**Metabolite changes in Salmonella enterica lacking three Rid family proteins (RidA, Rid2, Rid7)**

The Rid (YjgF/YER057c/UK114) family includes RidA, which removes reactive enamine/imine intermediates formed by pyridoxal-phosphate-dependent enzymes, along with paralogues such as Rid2 and Rid7 whose roles are less well defined. In this comparison a Salmonella enterica serovar Typhimurium strain lacking ridA, rid2 and rid7 was set against its wild-type parent. Both were grown in M9 minimal medium.

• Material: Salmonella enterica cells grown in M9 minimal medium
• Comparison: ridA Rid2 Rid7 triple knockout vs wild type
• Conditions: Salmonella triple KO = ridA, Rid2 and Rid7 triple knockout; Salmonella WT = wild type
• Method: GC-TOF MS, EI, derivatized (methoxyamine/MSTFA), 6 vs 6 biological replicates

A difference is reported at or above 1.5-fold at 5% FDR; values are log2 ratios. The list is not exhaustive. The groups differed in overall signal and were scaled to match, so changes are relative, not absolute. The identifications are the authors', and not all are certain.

Of 132 compounds compared, 20 were higher and 13 lower in “Salmonella triple KO” than in “Salmonella WT”.

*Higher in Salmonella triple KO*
• Cysteine | +3.6, 6/6 agree
• Glycine | +1.9, 6/6 agree
• Inosine monophosphate | +1.8, 6/6 agree
• 4-Aminobutyric acid | +1.7, 6/6 agree
• 2-Isopropylmalic acid | +1.7, 6/6 agree
• O-Acetylserine | +1.6, 6/6 agree
• Pyruvic acid | +1.4, 6/6 agree
• Maltotriose | +1.3, 6/6 agree
• Ribose 5-phosphate | +1.2, 6/6 agree
• Aminomalonic acid | +1.2, 6/6 agree
• Fructose | +1.2, 6/6 agree
• 4-Hydroxybenzoic acid | +1.2, 6/6 agree
• Xanthine | +1.1, 6/6 agree
• 2-Hydroxyglutaric acid | +1.1, 6/6 agree
• Maltose | +1.1, 6/6 agree
• Glucose | +1.0, 6/6 agree
• Tryptophan | +0.9, 6/6 agree
• Serine | +0.9, 6/6 agree
• Isoleucine | +0.8, 6/6 agree
• N-Methylalanine | +0.6, 6/6 agree

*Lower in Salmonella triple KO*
• Glutamine | -3.1, 6/6 agree
• Norleucine | -1.7, 6/6 agree
• Guanosine | -1.4, 6/6 agree
• Galactose 6-phosphate | -1.1, 6/6 agree
• Cysteinylglycine | -1.1, 6/6 agree
• Citric acid | -1.0, 6/6 agree
• 2,5-Dihydroxypyrazine | -1.0, 6/6 agree
• Norvaline | -1.0, 6/6 agree
• Valine | -0.8, 6/6 agree
• Ethanolamine | -0.8, 6/6 agree
• Aspartic acid | -0.8, 6/6 agree
• Guanine | -0.8, 6/6 agree
• Oleic acid | -0.7, 6/6 agree

Many of the changes match those of the ridA single mutant, including higher 2-isopropylmalate, inosine monophosphate, glycine and isoleucine and lower glutamine and guanosine. Cysteine rises 12.4-fold and its precursor O-acetylserine 3.1-fold, pointing to altered sulfur amino acid metabolism. The higher free sugars (glucose, maltose, maltotriose) could partly reflect residual medium rather than cell contents.